TSN2 – Ribonuclease TUDOR 2 in Arabidopsis thaliana [Q9FLT0]

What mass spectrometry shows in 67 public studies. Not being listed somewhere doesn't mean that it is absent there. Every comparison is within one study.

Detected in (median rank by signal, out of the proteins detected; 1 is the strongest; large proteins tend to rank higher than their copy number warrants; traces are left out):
leaf epidermis — rank 180 of 3700 (1 study)
mature pollen — rank 320 of 3700 (1 study)
seed — rank 210 of 1400 (3 studies, 140 to 550)
seedling — rank 420 of 3800 (20 studies, middle half 240 to 790)
shoot — rank 750 of 4400 (5 studies, 420 to 2600)
leaf epidermis (Arabidopsis thaliana with Fusarium graminearum) — rank 720 of 3600 (1 study)
embryo — rank 530 of 1900 (1 study)
dry seed — rank 670 of 2800 (1 study)
cell suspension culture — rank 870 of 4800 (1 study)
leaf — rank 670 of 2600 (14 studies, middle half 500 to 950)
whole plant — rank 1000 of 4600 (5 studies, 170 to 4400)
root — rank 1100 of 5700 (6 studies, 320 to 1600)
seedling (Arabidopsis thaliana with Actinacidiphila cocklensis) — rank 770 of 2400 (1 study)
seedling (Arabidopsis thaliana with Actinacidiphila bryophytorum) — rank 830 of 2400 (1 study)
cultured cells — rank 1100 of 3500 (3 studies, 690 to 1700)
rosette — rank 1100 of 3100 (4 studies, 650 to 1600)

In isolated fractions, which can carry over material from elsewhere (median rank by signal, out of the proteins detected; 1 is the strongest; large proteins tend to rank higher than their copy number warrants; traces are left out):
cotyledon, soluble fraction — rank 67 of 1800 (1 study)
inflorescence, nuclei-enriched extract — rank 200 of 3200 (1 study)
leaf, ammonium sulfate fraction — rank 140 of 1300 (1 study)
hypocotyl, cytosol — rank 430 of 1700 (1 study)
root, plasma membrane — rank 770 of 4800 (1 study)
seed, monosomes — rank 890 of 6300 (1 study)
seed, polysomes — rank 1100 of 5300 (1 study)
cell suspension culture, soluble fraction — rank 1400 of 6000 (1 study)

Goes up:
Arabidopsis thaliana suspension cell cultures | phosphate vs phosphate-starved | 1.9x (n=4)
seeds of Arabidopsis thaliana accession Cvi-0 vs seeds of Arabidopsis thaliana accession Col-0 | Cvi-0 vs Col-0, imbibed seeds, polysomal fraction | 2.3x (n=3)
seedlings of Arabidopsis thaliana Col-0 | gun1-101 clpc1 double mutant (20 days) vs wild type (11 days) | 1.6x (n=3)

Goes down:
whole seedlings of Arabidopsis thaliana Col-0 grown 3 days in the dark | 72 h white light vs 0 h (etiolated) | 1.5x (n=3)
whole seedlings of Arabidopsis thaliana Col-0 grown 3 days in the dark | 96 h white light vs 0 h (etiolated) | 1.5x (n=3)
Arabidopsis thaliana Col-0 plants | carbon starvation vs control with carbon | 1.6x (n=4)
Arabidopsis thaliana plants | carbon starvation vs control with carbon, in atg7 knockout | 1.6x (n=4)
Arabidopsis thaliana plants | carbon starvation vs control with carbon, in atg8 nine-gene mutant | 1.9x (n=4)

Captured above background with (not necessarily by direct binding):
anti-GFP pull-downs from 7-day-old Arabidopsis thaliana seedlings expressing AP-3β-GFP vs anti-GFP pull-downs from 7-day-old Arabidopsis thaliana seedlings expressing GFP | AP-3β-GFP pull-down vs GFP alone | quantified only in AP-3β-GFP (n=2)

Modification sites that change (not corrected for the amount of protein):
K755 ubiquitination (K-ε-GG) (Q9FLT0): 10-day-old Arabidopsis thaliana seedlings | dexamethasone (10 µM, 6 h, VND7 induction) vs mock, in VND7-VP16-GR line | 3x lower (n=4)
S971 phosphorylation (Q9FLT0): Arabidopsis thaliana suspension cell cultures | phosphate vs phosphite | 2.2x lower (n=3)